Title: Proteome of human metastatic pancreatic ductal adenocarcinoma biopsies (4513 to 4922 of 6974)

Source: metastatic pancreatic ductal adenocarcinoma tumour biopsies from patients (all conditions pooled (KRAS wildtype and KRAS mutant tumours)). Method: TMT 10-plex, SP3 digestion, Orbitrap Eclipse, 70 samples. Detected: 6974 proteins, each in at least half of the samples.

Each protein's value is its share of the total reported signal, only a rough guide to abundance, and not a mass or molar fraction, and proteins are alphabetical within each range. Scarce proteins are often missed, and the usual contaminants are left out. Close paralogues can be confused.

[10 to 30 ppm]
ADA
ADHFE1
ADISSP
ADPRS
AFAP1L2
AGO3
AGPAT1
AHR
AKAP17A
AKT1S1
ALDH16A1
AMPD3
APAF1
ARHGAP30
ARHGAP9
ARMCX1
BAG1
BCL10
BTN2A1
CAMSAP3
CASC3
CCDC43
CCPG1
CD274
CD38
CDKAL1
CENPB
CEP170B
CHD8
CIAO1
CIAO3
CIAPIN1
CNOT10
COBL
COPZ1
CPA3
CPM
CRISP3
CRYBG3
CTIF
CUTA
DAP3
DDR1
DHX57
DHX8
DLG3
DOCK8
DPYSL5
DUSP3
EEPD1
EHMT1
EIF2B2
EPN2
FAM20A
FGR
FNBP4
GABPA
GADD45GIP1
GAR1
GIPC1
GLYCTK
GOLPH3
GPN1
GPS1
GSK3B
GSPT2
GSTT1
GYG2
HDAC4
IDUA
IFIH1
IGHV1-46
IGHV2-26
IGHV3-74
IL1RN
IMPACT
IRF9
IWS1
JMJD6
KANK3
KIAA0930
KPNA3
KYAT3
L1RE1
LILRB5
LPCAT1
MAP7D3
MASP1
MAX
MED4
MICOS13
MRPL17
MSMO1
MT-ND1
MTMR6
MTPAP
MX2
NDUFA6
NDUFS5
NEU1
NF2
NHP2
NME7
NOM1
NOP10
NOTCH2
NRM
ORC2
OSBPL10
OTULIN
PCYOX1L
PDCL
PDZD8
PEX6
PIP4K2B
PISD
PLD1
PLVAP
PNKD
POGLUT2
PPIL1
PPM1H
PPP1R11
PPP1R8
PRAM1
PREPL
PSME3
PSMG1
PYCR2
RAB12
RAB4A
RABEPK
RAPGEF2
RBCK1
RBM15B
RBM33
RFT1
RILP
RIOK3
RNPS1
RPRD1A
RYBP
SAT2
SCAF1
SCRN2
SCRN3
SCYL2
SDCBP2
SFXN3
SH3PXD2A
SHC1
SIL1
SLC1A4
SLC27A1
SLC30A9
SMC5
SMPDL3B
SNAP23
SORL1
SP3
SPCS1
SPNS1
SPP2
SRCAP
SYTL1
TANGO2
TAT
TAX1BP3
TBXAS1
TCAF1
TEX264
TFCP2
THSD4
TIMM8B
TMED5
TMEM106B
TMEM119
TMPPE
TP53I11
TRAPPC10
TRAPPC9
TRIM3
TRIM33
TRMT112
TUBA1C
TUBA8
UBE2K
UBFD1
UCHL3
UFC1
UPF3B
UROD
USF2
UTP23
UTP25
UTP4
VCAM1
VIRMA
VPS51
WASHC2C
YOD1
ZFP91

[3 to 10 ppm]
A2ML1
ADGRA2
ADGRG1
AGPAT5
AKAP11
ALG6
ANAPC1
ANKRD13A
AQP4
ARID1B
ARIH2
ARL3
ARRB2
ATF1
BACC1
BCAS3
BNIP2
BROX
BSDC1
CA9
CALCOCO2
CAMKK2
CAMSAP1
CAV2
CBX8
CCDC174
CCN2
CFHR2
CGGBP1
CHKB
CHLSN
CLP1
CNOT2
COIL
COPS3
CPE
CSNK2B
CTDP1
CYP3A5
DCLK1
DDC
DNAJC16
DOCK11
DSG3
EEF1E1
EFR3A
ELMOD2
ENDOG
EPHB4
FA2H
FARS2
FBXO38
FCGR1A
FOSL2
GALNT10
GBA3
GCFC2
GCKR
GET4
GGA1
GGT7
GNAQ
GRB7
GTF2A1
HDHD5
HLA-F
HYPK
IGHV2-5
INHBA
INPP5A
IP6K1
ITPA
KCNAB2
KDM2A
KIF1B
KIN
LANCL1
LIPC
LLGL1
LOXL4
LTN1
MAEA
MAK16
MAP3K7
MAPKAP1
MBD2
MCEE
MED14
METTL3
MFAP2
MGLL
MICOS10
MOB2
MPHOSPH8
MRPL40
MRPL44
MRPL46
MRPL47
MRPS11
MSI2
MSLN
MTMR1
MTMR9
MYO7A
MYORG
NCAPG
NCAPH
NDUFAB1
NDUFAF4
NDUFB1
NDUFC2
NECAP1
NELFA
NF1
NFKBIE
NGDN
NOL8
NOS1AP
NUP35
NUP54
OLFML2B
PARD6B
PARL
PCF11
PCIF1
PEX1
PGGT1B
PHACTR4
PHF10
PIGO
PLEK2
PLEKHG3
PODN
POLR1G
POLR2H
PRODH2
PRORP
PRPSAP2
PSMD8
PSMF1
PTER
PWP2
QRICH1
RAB33B
RAB3D
RAB43
RANBP9
RASA2
RB1CC1
RBM6
RBM7
RBSN
RBX1
RHOC
RIF1
RIPOR1
RNF114
RPL7L1
RPP30
SCML2
SDC4
SDE2
SEMA3C
SGSH
SGTA
SH2B1
SH3BP4
SH3GLB2
SHROOM2
SIGIRR
SLC33A1
SLC9A1
SMARCB1
SMYD5
SNX7
SPRY4
SRSF11
STX5
SUDS3
SUGP1
SULT1B1
TAB2
TBRG4
TEX2
TIMP2
TLK1
TMC4
TOE1
TRPM4
TSC22D2
TUBB4A
UBAP2
USP16
UTP6
VMP1
VPS39
VPS72
VSNL1
WDR45B
XIAP
YARS2
YIPF6
ZCRB1
ZFP36L1
ZMYM2
ZNF24
ZNF512B
ZNF609